Title: Plasma acylcarnitines in mice carrying WM47 human melanoma xenografts: long-chain triglyceride ketogenic diet versus control diet

Xenografts of the BRAF-mutant human melanoma line WM47 were grown in immunocompromised mice. The mice were then fed a control diet or a high-fat, very low-carbohydrate ketogenic diet made with long-chain triglycerides. Plasma acylcarnitines, the carnitine esters that shuttle acyl groups into mitochondria for oxidation, were measured by targeted LC-MS/MS.

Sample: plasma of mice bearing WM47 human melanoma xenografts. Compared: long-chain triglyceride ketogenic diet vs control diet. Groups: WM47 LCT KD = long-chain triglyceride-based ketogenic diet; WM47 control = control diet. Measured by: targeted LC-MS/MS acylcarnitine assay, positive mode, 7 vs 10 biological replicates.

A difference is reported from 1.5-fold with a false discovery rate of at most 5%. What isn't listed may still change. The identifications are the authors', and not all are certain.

Of 30 compounds compared, 8 were higher and 3 lower in “WM47 LCT KD” than in “WM47 control”.

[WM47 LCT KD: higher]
- CAR 18:0	3.3x, 7/7 agree
- CAR DC5:0;3Me	3.1x, 7/7 agree
- CAR DC5:0	2.1x, 7/7 agree
- CAR 4:0;OH	2.1x, 7/7 agree
- CAR 18:2	1.7x, 7/7 agree
- CAR 16:0;OH	1.7x, 7/7 agree
- CAR 16:1;OH	1.6x, 6/7 agree
- CAR 4:0;DC	1.5x, 7/7 agree

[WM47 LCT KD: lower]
- CAR 4:0	2.7x, 7/7 agree
- Isobutyrylcarnitine	1.9x, 6/7 agree
- Carnitine	1.8x, 7/7 agree

Stearoylcarnitine (CAR 18:0) and other long-chain and hydroxylated long-chain acylcarnitines are higher on the ketogenic diet, as is 3-hydroxybutyrylcarnitine. Free carnitine, butyrylcarnitine and isobutyrylcarnitine are lower. The drop in isobutyrylcarnitine, which comes from valine breakdown, may reflect the low protein content of the diet.